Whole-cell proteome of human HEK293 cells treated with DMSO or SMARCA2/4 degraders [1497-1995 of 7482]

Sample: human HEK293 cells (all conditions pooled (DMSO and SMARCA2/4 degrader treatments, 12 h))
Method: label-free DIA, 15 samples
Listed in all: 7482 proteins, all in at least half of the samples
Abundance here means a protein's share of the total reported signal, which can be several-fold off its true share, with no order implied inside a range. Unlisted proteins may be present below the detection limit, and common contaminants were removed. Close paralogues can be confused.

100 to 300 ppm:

| gene | description |
| --- | --- |
| AARS1 | Alanine--tRNA ligase, cytoplasmic |
| ABCE1 | ATP-binding cassette sub-family E member 1 |
| ACBD3 | Golgi resident protein GCP60 |
| ADSS2 | Adenylosuccinate synthetase isozyme 2 |
| AFDN | Afadin |
| AKAP17A | A-kinase anchor protein 17A |
| AKR1A1 | Aldo-keto reductase family 1 member A1 |
| ALDH1B1 | Aldehyde dehydrogenase X, mitochondrial |
| ALG5 | Dolichyl-phosphate beta-glucosyltransferase |
| AMFR | E3 ubiquitin-protein ligase AMFR |
| APEX1 | DNA repair nuclease/redox regulator APEX1 |
| APP | Amyloid-beta precursor protein |
| ARPC1A | Actin-related protein 2/3 complex subunit 1A |
| ASAH1 | Acid ceramidase |
| ATRAID | All-trans retinoic acid-induced differentiation factor |
| BAG6 | Large proline-rich protein BAG6 |
| BCAS2 | Pre-mRNA-splicing factor SPF27 |
| BCAT2 | Branched-chain-amino-acid aminotransferase, mitochondrial |
| BCKDHA | 2-oxoisovalerate dehydrogenase subunit alpha, mitochondrial |
| BOLA2 | BolA-like protein 2 |
| C19orf53 | Leydig cell tumor 10 kDa protein homolog |
| C1D | Nuclear nucleic acid-binding protein C1D |
| CACYBP | Calcyclin-binding protein |
| CAPN1 | Calpain-1 catalytic subunit |
| CAPN2 | Calpain-2 catalytic subunit |
| CAPZA2 | F-actin-capping protein subunit alpha-2 |
| CAVIN1 | Caveolae-associated protein 1 |
| CCDC134 | Coiled-coil domain-containing protein 134 |
| CCDC167 | Coiled-coil domain-containing protein 167 |
| CDC73 | Parafibromin |
| CEBPZ | CCAAT/enhancer-binding protein zeta |
| CFAP20 | Cilia- and flagella-associated protein 20 |
| CHAMP1 | Chromosome alignment-maintaining phosphoprotein 1 |
| CMPK1 | UMP-CMP kinase |
| CNOT1 | CCR4-NOT transcription complex subunit 1 |
| CNPY3 | Protein canopy homolog 3 |
| COPS3 | COP9 signalosome complex subunit 3 |
| CPSF1 | Cleavage and polyadenylation specificity factor subunit 1 |
| CREB1 | Cyclic AMP-responsive element-binding protein 1 |
| CSNK1A1 | Casein kinase I isoform alpha |
| CSNK2A2 | Casein kinase II subunit alpha' |
| CSRP2 | Cysteine and glycine-rich protein 2 |
| CSTB | Cystatin-B |
| CTBP2 | C-terminal-binding protein 2 |
| DDAH1 | N(G),N(G)-dimethylarginine dimethylaminohydrolase 1 |
| DDX19B | ATP-dependent RNA helicase DDX19B |
| DDX54 | ATP-dependent RNA helicase DDX54 |
| DHRS7 | Dehydrogenase/reductase SDR family member 7 |
| DIAPH1 | Protein diaphanous homolog 1 |
| DNAJC10 | DnaJ homolog subfamily C member 10 |
| DNAJC19 | Mitochondrial import inner membrane translocase subunit TIM14 |
| DUT | Deoxyuridine 5'-triphosphate nucleotidohydrolase, mitochondrial |
| EEA1 | Early endosome antigen 1 |
| EEF1E1 | Eukaryotic translation elongation factor 1 epsilon-1 |
| EIF4E | Eukaryotic translation initiation factor 4E |
| EIF5 | Eukaryotic translation initiation factor 5 |
| ELAC2 | Zinc phosphodiesterase ELAC protein 2 |
| EMC4 | ER membrane protein complex subunit 4 |
| EPHA2 | Ephrin type-A receptor 2 |
| ERLIN1 | Erlin-1 |
| EXOSC4 | Exosome complex component RRP41 |
| FAM136A | Protein FAM136A |
| FAM162A | Protein FAM162A |
| FASTKD2 | FAST kinase domain-containing protein 2, mitochondrial |
| FIP1L1 | Pre-mRNA 3'-end-processing factor FIP1 |
| FKBP11 | Peptidyl-prolyl cis-trans isomerase FKBP11 |
| FMR1 | Fragile X messenger ribonucleoprotein 1 |
| FTSJ3 | pre-rRNA 2'-O-ribose RNA methyltransferase FTSJ3 |
| GAR1 | H/ACA ribonucleoprotein complex subunit 1 |
| GARS1 | Glycine--tRNA ligase |
| GLB1 | Beta-galactosidase |
| GNL2 | Nucleolar GTP-binding protein 2 |
| GOSR1 | Golgi SNAP receptor complex member 1 |
| GPAA1 | GPI-anchor transamidase component GPAA1 |
| GPS1 | COP9 signalosome complex subunit 1 |
| GRB2 | Growth factor receptor-bound protein 2 |
| GRWD1 | Glutamate-rich WD repeat-containing protein 1 |
| GSN | Gelsolin |
| GSR | Glutathione reductase, mitochondrial |
| GTF3C1 | General transcription factor 3C polypeptide 1 |
| HACL1 | 2-hydroxyacyl-CoA lyase 1 |
| HMGCS1 | Hydroxymethylglutaryl-CoA synthase, cytoplasmic |
| HSP90AB4P | Putative heat shock protein HSP 90-beta 4 |
| ISOC1 | Isochorismatase domain-containing protein 1 |
| ITGA2 | Integrin alpha-2 |
| ITGAV | Integrin alpha-V |
| KGD4 | Alpha-ketoglutarate dehydrogenase component 4 |
| KIF2A | Kinesin-like protein KIF2A |
| KIF5B | Kinesin-1 heavy chain |
| KIFBP | KIF-binding protein |
| LAMTOR1 | Ragulator complex protein LAMTOR1 |
| LASP1 | LIM and SH3 domain protein 1 |
| LEMD3 | Inner nuclear membrane protein Man1 |
| LIG3 | DNA ligase 3 |
| LMAN2L | VIP36-like protein |
| LPCAT2 | Lysophosphatidylcholine acyltransferase 2 |
| LTV1 | Protein LTV1 homolog |
| LUC7L3 | Luc7-like protein 3 |
| LYAR | Cell growth-regulating nucleolar protein |
| MAP1LC3A | Microtubule-associated protein 1 light chain 3 alpha |
| MAP4 | Microtubule-associated protein 4 |
| MAPK1 | Mitogen-activated protein kinase 1 |
| MCM4 | DNA replication licensing factor MCM4 |
| MCTS1 | Malignant T-cell-amplified sequence 1 |
| MMAB | Corrinoid adenosyltransferase MMAB |
| MMGT1 | ER membrane protein complex subunit 5 |
| MOXD1 | DBH-like monooxygenase protein 1 |
| MPC1 | Mitochondrial pyruvate carrier 1 |
| MRE11 | Double-strand break repair protein MRE11 |
| MRPL10 | Large ribosomal subunit protein uL10m |
| MRPL18 | Large ribosomal subunit protein uL18m |
| MRPL2 | Large ribosomal subunit protein uL2m |
| MRPL20 | Large ribosomal subunit protein bL20m |
| MRPL4 | Large ribosomal subunit protein uL4m |
| MRPL40 | Large ribosomal subunit protein mL40 |
| MRPL49 | Large ribosomal subunit protein mL49 |
| MRPS30 | Large ribosomal subunit protein mL65 |
| MTFP1 | Mitochondrial fission process protein 1 |
| MYO1B | Unconventional myosin-Ib |
| NAMPT | Nicotinamide phosphoribosyltransferase |
| NANS | N-acetylneuraminate-9-phosphate synthase |
| NDUFA12 | NADH dehydrogenase [ubiquinone] 1 alpha subcomplex subunit 12 |
| NDUFB4 | NADH dehydrogenase [ubiquinone] 1 beta subcomplex subunit 4 |
| NDUFS5 | NADH dehydrogenase [ubiquinone] iron-sulfur protein 5 |
| NEDD8 | Ubiquitin-like protein NEDD8 |
| NEMP1 | Nuclear envelope integral membrane protein 1 |
| NHP2 | H/ACA ribonucleoprotein complex subunit 2 |
| NME3 | Nucleoside diphosphate kinase 3 |
| NOL6 | Nucleolar protein 6 |
| NT5DC2 | 5'-nucleotidase domain-containing protein 2 |
| NUP214 | Nuclear pore complex protein Nup214 |
| NUP43 | Nucleoporin Nup43 |
| OCIAD2 | OCIA domain-containing protein 2 |
| OPA1 | Dynamin-like GTPase OPA1, mitochondrial |
| PAFAH1B2 | Platelet-activating factor acetylhydrolase IB subunit alpha2 |
| PAFAH1B3 | Platelet-activating factor acetylhydrolase IB subunit alpha1 |
| PC | Pyruvate carboxylase, mitochondrial |
| PDAP1 | 28 kDa heat- and acid-stable phosphoprotein |
| PDLIM7 | PDZ and LIM domain protein 7 |
| PDS5B | Sister chromatid cohesion protein PDS5 homolog B |
| PKP2 | Plakophilin-2 |
| PNP | Purine nucleoside phosphorylase |
| POGLUT3 | Protein O-glucosyltransferase 3 |
| PPIL1 | Peptidyl-prolyl cis-trans isomerase-like 1 |
| PPM1G | Protein phosphatase 1G |
| PPT1 | Palmitoyl-protein thioesterase 1 |
| PRC1 | Protein regulator of cytokinesis 1 |
| PRKAR1A | cAMP-dependent protein kinase type I-alpha regulatory subunit |
| PRRC2A | Protein PRRC2A |
| PRXL2A | Peroxiredoxin-like 2A |
| PSAT1 | Phosphoserine aminotransferase |
| PSMB3 | Proteasome subunit beta type-3 |
| PSMC6 | 26S proteasome regulatory subunit 10B |
| PTDSS2 | Phosphatidylserine synthase 2 |
| PTMA | Prothymosin alpha |
| PXMP2 | Peroxisomal membrane protein 2 |
| RAB23 | Ras-related protein Rab-23 |
| RABL3 | Rab-like protein 3 |
| RAE1 | mRNA export factor RAE1 |
| RBM15 | RNA-binding protein 15 |
| RETREG3 | Reticulophagy regulator 3 |
| RFC2 | Replication factor C subunit 2 |
| RFC5 | Replication factor C subunit 5 |
| RHEB | GTP-binding protein Rheb |
| RHOB | Rho-related GTP-binding protein RhoB |
| RIF1 | Telomere-associated protein RIF1 |
| RNF5 | E3 ubiquitin-protein ligase RNF5 |
| RPL36AL | Ribosomal protein eL42-like |
| RPL39/RPL39P5 | Large ribosomal subunit protein eL39 |
| SBDS | Ribosome maturation protein SBDS |
| SCAF8 | SR-related and CTD-associated factor 8 |
| SCFD1 | Sec1 family domain-containing protein 1 |
| SEC23A | Protein transport protein Sec23A |
| SENP3 | Sentrin-specific protease 3 |
| SEPTIN7 | Septin-7 |
| SGTA | Small glutamine-rich tetratricopeptide repeat-containing protein alpha |
| SKIC8 | Superkiller complex protein 8 |
| SLC29A1 | Equilibrative nucleoside transporter 1 |
| SLTM | SAFB-like transcription modulator |
| SMARCA4 | SWI/SNF-related matrix-associated actin-dependent regulator of chromatin subfamily A member 4 |
| SMC3 | Structural maintenance of chromosomes protein 3 |
| SMC4 | Structural maintenance of chromosomes protein 4 |
| SUMF2 | Inactive C-alpha-formylglycine-generating enzyme 2 |
| TACO1 | Translational activator of cytochrome c oxidase 1 |
| TBL2 | Transducin beta-like protein 2 |
| TFG | Protein TFG |
| TGFB1 | Transforming growth factor beta-1 proprotein |
| THOC1 | THO complex subunit 1 |
| THOC6 | THO complex subunit 6 |
| TIMM21 | Mitochondrial import inner membrane translocase subunit Tim21 |
| TJP1 | Tight junction protein 1 |
| TMED7 | Transmembrane emp24 domain-containing protein 7 |
| TMTC3 | Protein O-mannosyl-transferase TMTC3 |
| TMUB1 | Transmembrane and ubiquitin-like domain-containing protein 1 |
| TOR1A | Torsin-1A |
| TOR1B | Torsin-1B |
| TPT1 | Translationally-controlled tumor protein |
| TRIP13 | Pachytene checkpoint protein 2 homolog |
| TYMS | Thymidylate synthase |
| UBE2D3 | Ubiquitin-conjugating enzyme E2 D3 |
| UBE2V1 | Ubiquitin-conjugating enzyme E2 variant 1 |
| UBQLN2 | Ubiquilin-2 |
| WBP2 | WW domain-binding protein 2 |
| WDR33 | pre-mRNA 3' end processing protein WDR33 |
| XPO1 | Exportin-1 |
| YARS1 | Tyrosine--tRNA ligase, cytoplasmic |
| YIPF4 | Protein YIPF4 |
| YTHDC1 | YTH domain-containing protein 1 |
| ZC3H15 | Zinc finger CCCH domain-containing protein 15 |
| ZC3H18 | Zinc finger CCCH domain-containing protein 18 |
| ZNF638 | Zinc finger protein 638 |

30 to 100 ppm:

| gene | protein |
| --- | --- |
| ABHD10 | Palmitoyl-protein thioesterase ABHD10, mitochondrial |
| ACAD9 | Complex I assembly factor ACAD9, mitochondrial |
| ACP2 | Lysosomal acid phosphatase |
| ACSL4 | Long-chain-fatty-acid--CoA ligase 4 |
| ADH5 | Alcohol dehydrogenase class-3 |
| ADPGK | ADP-dependent glucokinase |
| ADSL | Adenylosuccinate lyase |
| AKAP1 | A-kinase anchor protein 1, mitochondrial |
| AKAP12 | A-kinase anchor protein 12 |
| ALDH1A2 | Retinal dehydrogenase 2 |
| ALDH4A1 | Delta-1-pyrroline-5-carboxylate dehydrogenase, mitochondrial |
| ALG1 | Chitobiosyldiphosphodolichol beta-mannosyltransferase |
| ALG8 | Dolichyl pyrophosphate Glc1Man9GlcNAc2 alpha-1,3-glucosyltransferase |
| AP1B1 | AP-1 complex subunit beta-1 |
| AP1M1 | AP-1 complex subunit mu-1 |
| AP3B1 | AP-3 complex subunit beta-1 |
| ARHGEF2 | Rho guanine nucleotide exchange factor 2 |
| ARPC5L | Actin-related protein 2/3 complex subunit 5-like protein |
| ASF1A | Histone chaperone ASF1A |
| ASNS | Asparagine synthetase [glutamine-hydrolyzing] |
| ASPH | Aspartyl/asparaginyl beta-hydroxylase |
| ATP5MJ | ATP synthase F(0) complex subunit j, mitochondrial |
| ATPAF1 | ATP synthase mitochondrial F1 complex assembly factor 1 |
| ATXN10 | Ataxin-10 |
| AUH | Methylglutaconyl-CoA hydratase, mitochondrial |
| BLVRA | Biliverdin reductase A |
| BNIP1 | Vesicle transport protein SEC20 |
| BRD2 | Bromodomain-containing protein 2 |
| BRD4 | Bromodomain-containing protein 4 |
| C19orf47 | Uncharacterized protein C19orf47 |
| CAMK2D | Calcium/calmodulin-dependent protein kinase type II subunit delta |
| CARS2 | Probable cysteine--tRNA ligase, mitochondrial |
| CBR3 | Carbonyl reductase [NADPH] 3 |
| CBX5 | Chromobox protein homolog 5 |
| CD151 | CD151 antigen |
| CD2AP | CD2-associated protein |
| CDK12 | Cyclin-dependent kinase 12 |
| CDK2 | Cyclin-dependent kinase 2 |
| CDS2 | Phosphatidate cytidylyltransferase 2 |
| CENPF | Centromere protein F |
| CENPV | Centromere protein V |
| CHAF1B | Chromatin assembly factor 1 subunit B |
| CHID1 | Chitinase domain-containing protein 1 |
| CHMP1A | Charged multivesicular body protein 1a |
| CHMP1B | Charged multivesicular body protein 1b |
| CHMP2A | Charged multivesicular body protein 2a |
| CHMP6 | Charged multivesicular body protein 6 |
| CHP1 | Calcineurin B homologous protein 1 |
| CLCN7 | H(+)/Cl(-) exchange transporter 7 |
| CMAS | N-acylneuraminate cytidylyltransferase |
| COPE | Coatomer subunit epsilon |
| COPG1 | Coatomer subunit gamma-1 |
| COQ6 | Ubiquinone biosynthesis monooxygenase COQ6, mitochondrial |
| COQ9 | Ubiquinone biosynthesis protein COQ9, mitochondrial |
| CORO1B | Coronin-1B |
| COX7A2L | Cytochrome c oxidase subunit 7A2-like, mitochondrial |
| COX7C | Cytochrome c oxidase subunit 7C, mitochondrial |
| CPT2 | Carnitine O-palmitoyltransferase 2, mitochondrial |
| CRELD2 | Protein disulfide isomerase CRELD2 |
| CSTF1 | Cleavage stimulation factor subunit 1 |
| CSTF3 | Cleavage stimulation factor subunit 3 |
| CUL4B | Cullin-4B |
| CYBA | Cytochrome b-245 light chain |
| DBT | Lipoamide acyltransferase component of branched-chain alpha-keto acid dehydrogenase complex, mitochondrial |
| DDX41 | Probable ATP-dependent RNA helicase DDX41 |
| DENR | Density-regulated protein |
| DERL2 | Derlin-2 |
| DHRS4 | Dehydrogenase/reductase SDR family member 4 |
| DNAJB1 | DnaJ homolog subfamily B member 1 |
| DNM1L | Dynamin-1-like protein |
| DPYSL2 | Dihydropyrimidinase-related protein 2 |
| DPYSL3 | Dihydropyrimidinase-related protein 3 |
| DYNC1I2 | Cytoplasmic dynein 1 intermediate chain 2 |
| DYNC1LI1 | Cytoplasmic dynein 1 light intermediate chain 1 |
| ENSEMBL:ENSBTAP00000018229 |  |
| ENSEMBL:ENSBTAP00000024466 |  |
| EPB41 | Protein 4.1 |
| ERAL1 | GTPase Era, mitochondrial |
| ERG28 | Ergosterol biosynthetic protein 28 homolog |
| FADS2 | Acyl-CoA 6-desaturase |
| FASTKD5 | FAST kinase domain-containing protein 5, mitochondrial |
| FKBP14 | Peptidyl-prolyl cis-trans isomerase FKBP14 |
| FKBP5 | Peptidyl-prolyl cis-trans isomerase FKBP5 |
| GALNT7 | N-acetylgalactosaminyltransferase 7 |
| GATAD2A | Transcriptional repressor p66-alpha |
| GCDH | Glutaryl-CoA dehydrogenase, mitochondrial |
| GCSH | Glycine cleavage system H protein, mitochondrial |
| GDI1 | Rab GDP dissociation inhibitor alpha |
| GIGYF2 | GRB10-interacting GYF protein 2 |
| GK | Glycerol kinase |
| GNAQ | Guanine nucleotide-binding protein G(q) subunit alpha |
| GNG12 | Guanine nucleotide-binding protein G(I)/G(S)/G(O) subunit gamma-12 |
| GOLGA2 | Golgin subfamily A member 2 |
| GOLGB1 | Golgin subfamily B member 1 |
| GOLM1 | Golgi membrane protein 1 |
| GOT1 | Aspartate aminotransferase, cytoplasmic |
| GPX8 | Probable glutathione peroxidase 8 |
| GXYLT1 | Glucoside xylosyltransferase 1 |
| H1-4 | Histone H1.4 |
| HACD2 | Very-long-chain (3R)-3-hydroxyacyl-CoA dehydratase 2 |
| HAGH | Hydroxyacylglutathione hydrolase, mitochondrial |
| HEATR1 | HEAT repeat-containing protein 1 |
| HLA-B | HLA class I histocompatibility antigen, B alpha chain |
| HTRA2 | Serine protease HTRA2, mitochondrial |
| IDH1 | Isocitrate dehydrogenase [NADP] cytoplasmic |
| ITGA1 | Integrin alpha-1 |
| ITGA6 | Integrin alpha-6 |
| JPT1 | Jupiter microtubule associated homolog 1 |
| KDSR | 3-ketodihydrosphingosine reductase |
| KIAA2013 | Uncharacterized protein KIAA2013 |
| KLC2 | Kinesin light chain 2 |
| KMT2A | Histone-lysine N-methyltransferase 2A |
| KPNA3 | Importin subunit alpha-4 |
| LAMC1 | Laminin subunit gamma-1 |
| LANCL1 | Glutathione S-transferase LANCL1 |
| LARP1 | La-related protein 1 |
| LNPEP | Leucyl-cystinyl aminopeptidase |
| LRRC8A | Volume-regulated anion channel subunit LRRC8A |
| LSM12 | Protein LSM12 |
| LSM14A | Protein LSM14 homolog A |
| LUC7L | Putative RNA-binding protein Luc7-like 1 |
| LUZP1 | Leucine zipper protein 1 |
| MACF1 | Microtubule-actin cross-linking factor 1, isoforms 1/2/3/4/5 |
| MAIP1 | m-AAA protease-interacting protein 1, mitochondrial |
| MAN2B1 | Lysosomal alpha-mannosidase |
| MAP1B | Microtubule-associated protein 1B |
| MEPCE | 7SK snRNA methylphosphate capping enzyme |
| MFAP1 | Microfibrillar-associated protein 1 |
| MIA3 | Transport and Golgi organization protein 1 homolog |
| MINPP1 | Multiple inositol polyphosphate phosphatase 1 |
| MOV10 | Helicase MOV-10 |
| MPZL1 | Myelin protein zero-like protein 1 |
| MRPL28 | Large ribosomal subunit protein bL28m |
| MRPL3 | Large ribosomal subunit protein uL3m |
| MRPL30 | Large ribosomal subunit protein uL30m |
| MRPL48 | Large ribosomal subunit protein mL48 |
| MRPS12 | Small ribosomal subunit protein uS12m |
| MRPS14 | Small ribosomal subunit protein uS14m |
| MRPS25 | Small ribosomal subunit protein mS25 |
| MRPS33 | Small ribosomal subunit protein mS33 |
| MSH6 | DNA mismatch repair protein Msh6 |
| MYO1C | Unconventional myosin-Ic |
| MYO1D | Unconventional myosin-Id |
| NAA10 | N-alpha-acetyltransferase 10 |
| NAT14 | Probable N-acetyltransferase 14 |
| NCBP2 | Nuclear cap-binding protein subunit 2 |
| NDC1 | Nucleoporin NDC1 |
| NDUFA6 | NADH dehydrogenase [ubiquinone] 1 alpha subcomplex subunit 6 |
| NDUFB1 | NADH dehydrogenase [ubiquinone] 1 beta subcomplex subunit 1 |
| NDUFB5 | NADH dehydrogenase [ubiquinone] 1 beta subcomplex subunit 5, mitochondrial |
| NDUFB9 | NADH dehydrogenase [ubiquinone] 1 beta subcomplex subunit 9 |
| NDUFS6 | NADH dehydrogenase [ubiquinone] iron-sulfur protein 6, mitochondrial |
| NFIC | Nuclear factor 1 C-type |
| NGDN | Neuroguidin |
| NHERF1 | Na(+)/H(+) exchange regulatory cofactor NHE-RF1 |
| NIP7 | 60S ribosome subunit biogenesis protein NIP7 homolog |
| NKRF | NF-kappa-B-repressing factor |
| NOP56 | Nucleolar protein 56 |
| NR2F2 | COUP transcription factor 2 |
| NRM | Nurim |
| NSA2 | Ribosome biogenesis protein NSA2 homolog |
| NUDT5 | ADP-sugar pyrophosphatase |
| NUP54 | Nucleoporin p54 |
| NUP62 | Nuclear pore glycoprotein p62 |
| NVL | Nuclear valosin-containing protein-like |
| NXF1 | Nuclear RNA export factor 1 |
| OTUB1 | Ubiquitin thioesterase OTUB1 |
| PAIP1 | Polyadenylate-binding protein-interacting protein 1 |
| PCBD1 | Pterin-4-alpha-carbinolamine dehydratase |
| PDCD10 | Programmed cell death protein 10 |
| PDCD11 | Protein RRP5 homolog |
| PDE12 | 2',5'-phosphodiesterase 12 |
| PEPD | Xaa-Pro dipeptidase |
| PFDN2 | Prefoldin subunit 2 |
| PFN2 | Profilin-2 |
| PGLS | 6-phosphogluconolactonase |
| PGM3 | Phosphoacetylglucosamine mutase |
| PGP | Glycerol-3-phosphate phosphatase |
| PI4K2A | Phosphatidylinositol 4-kinase type 2-alpha |
| PIGS | GPI-anchor transamidase component PIGS |
| PLOD2 | Procollagen-lysine,2-oxoglutarate 5-dioxygenase 2 |
| PLPP6 | Polyisoprenoid diphosphate/phosphate phosphohydrolase PLPP6 |
| PLXNB2 | Plexin-B2 |
| POGLUT2 | Protein O-glucosyltransferase 2 |
| POGZ | Pogo transposable element with ZNF domain |
| POLR2C | DNA-directed RNA polymerase II subunit RPB3 |
| POM121 | Nuclear envelope pore membrane protein POM 121 |
| PPIG | Peptidyl-prolyl cis-trans isomerase G |
| PPT2 | Lysosomal thioesterase PPT2 |
| PREP | Prolyl endopeptidase |
| PRKAR2A | cAMP-dependent protein kinase type II-alpha regulatory subunit |
| PRP4K | Serine/threonine-protein kinase PRP4 homolog |
| PRPF31 | U4/U6 small nuclear ribonucleoprotein Prp31 |
| PRPF4 | U4/U6 small nuclear ribonucleoprotein Prp4 |
| PSEN2 | Presenilin-2 |
| PTBP3 | Polypyrimidine tract-binding protein 3 |
| PTTG1IP | Pituitary tumor-transforming gene 1 protein-interacting protein |
| PURA | Transcriptional activator protein Pur-alpha |
| PWP2 | Periodic tryptophan protein 2 homolog |
| QKI | KH domain-containing RNA-binding protein QKI |
| RAB4A | Ras-related protein Rab-4A |
| RAB8B | Ras-related protein Rab-8B |
| RAD21 | Double-strand-break repair protein rad21 homolog |
| RAD23A | UV excision repair protein RAD23 homolog A |
| RALB | Ras-related protein Ral-B |
| RAP2B | Ras-related protein Rap-2b |
| RDH14 | Retinol dehydrogenase 14 |
| RFC4 | Replication factor C subunit 4 |
| RFT1 | Man(5)GlcNAc(2)-PP-dolichol translocation protein RFT1 |
| RGPD3/RGPD4 | RanBP2-like and GRIP domain-containing protein 3 |
| RHOG | Rho-related GTP-binding protein RhoG |
| RHOT1 | Mitochondrial Rho GTPase 1 |
| RNF2 | E3 ubiquitin-protein ligase RING2 |
| RPL7L1 | Ribosomal protein uL30-like |
| RPRD1B | Regulation of nuclear pre-mRNA domain-containing protein 1B |
| RRM2 | Ribonucleoside-diphosphate reductase subunit M2 |
| RUSF1 | RUS family member 1 |
| SCAMP1 | Secretory carrier-associated membrane protein 1 |
| SCAMP4 | Secretory carrier-associated membrane protein 4 |
| SCD | Stearoyl-CoA desaturase |
| SCD5 | Stearoyl-CoA desaturase 5 |
| SCML2 | Sex comb on midleg-like protein 2 |
| SDF2L1 | Stromal cell-derived factor 2-like protein 1 |
| SDF4 | 45 kDa calcium-binding protein |
| SEC24C | Protein transport protein Sec24C |
| SEC61A2 | Protein transport protein Sec61 subunit alpha isoform 2 |
| SH3GL1 | Endophilin-A2 |
| SLC12A2 | Solute carrier family 12 member 2 |
| SLC17A5 | Sialin |
| SLC27A4 | Long-chain fatty acid transport protein 4 |
| SLC7A1 | High affinity cationic amino acid transporter 1 |
| SMARCB1 | SWI/SNF-related matrix-associated actin-dependent regulator of chromatin subfamily B member 1 |
| SMARCC1 | SWI/SNF complex subunit SMARCC1 |
| SMARCE1 | SWI/SNF-related matrix-associated actin-dependent regulator of chromatin subfamily E member 1 |
| SMN1 | Survival motor neuron protein |
| SMNDC1 | Survival of motor neuron-related-splicing factor 30 |
| SMPD4 | Sphingomyelin phosphodiesterase 4 |
| SNTB2 | Beta-2-syntrophin |
| SNX27 | Sorting nexin-27 |
| SNX9 | Sorting nexin-9 |
| SPINT1 | Kunitz-type protease inhibitor 1 |
| SRM | Spermidine synthase |
| STARD3NL | STARD3 N-terminal-like protein |
| STAU1 | Double-stranded RNA-binding protein Staufen homolog 1 |
| STUB1 | E3 ubiquitin-protein ligase CHIP |
| STX8 | Syntaxin-8 |
| STXBP3 | Syntaxin-binding protein 3 |
| SUCLG2 | Succinate--CoA ligase [GDP-forming] subunit beta, mitochondrial |
| SUPV3L1 | ATP-dependent RNA helicase SUPV3L1, mitochondrial |
| SURF1 | Surfeit locus protein 1 |
| SYAP1 | Synapse-associated protein 1 |
| SYNJ2BP | Synaptojanin-2-binding protein |
| SYVN1 | E3 ubiquitin-protein ligase synoviolin |
| TBL3 | Transducin beta-like protein 3 |
| THOC3 | THO complex subunit 3 |
| THOC5 | THO complex subunit 5 |
| TIA1 | Cytotoxic granule associated RNA binding protein TIA1 |
| TMED1 | Transmembrane emp24 domain-containing protein 1 |
| TMEM126A | Transmembrane protein 126A |
| TMEM256 | Transmembrane protein 256 |
| TMEM38B | Trimeric intracellular cation channel type B |
| TMEM41B | Transmembrane protein 41B |
| TMEM70 | Transmembrane protein 70, mitochondrial |
| TMOD3 | Tropomodulin-3 |
| TPBG | Trophoblast glycoprotein |
| TRAPPC3 | Trafficking protein particle complex subunit 3 |
| TRIP12 | E3 ubiquitin-protein ligase TRIP12 |
| TSN | Translin |
| TUBG1 | Tubulin gamma-1 chain |
| UBAP2L | Ubiquitin-associated protein 2-like |
| UFC1 | Ubiquitin-fold modifier-conjugating enzyme 1 |
| UFM1 | Ubiquitin-fold modifier 1 |
| UGP2 | UTP--glucose-1-phosphate uridylyltransferase |
| UHRF1 | E3 ubiquitin-protein ligase UHRF1 |
| UQCC1 | Ubiquinol-cytochrome c reductase complex assembly factor 1 |
| UTP20 | Small subunit processome component 20 homolog |
| VKORC1L1 | Vitamin K epoxide reductase complex subunit 1-like protein 1 |
| VMP1 | Vacuole membrane protein 1 |
| WDR5 | WD repeat-containing protein 5 |
| WDR77 | Methylosome protein WDR77 |
| WTAP | Pre-mRNA-splicing regulator WTAP |
| YIF1A | Protein YIF1A |
| YIF1B | Protein YIF1B |
| YIPF1 | Protein YIPF1 |
| YTHDF2 | YTH domain-containing family protein 2 |
| ZC3H14 | Zinc finger CCCH domain-containing protein 14 |
| ZC3HAV1 | Zinc finger CCCH-type antiviral protein 1 |
| ZRANB2 | Zinc finger Ran-binding domain-containing protein 2 |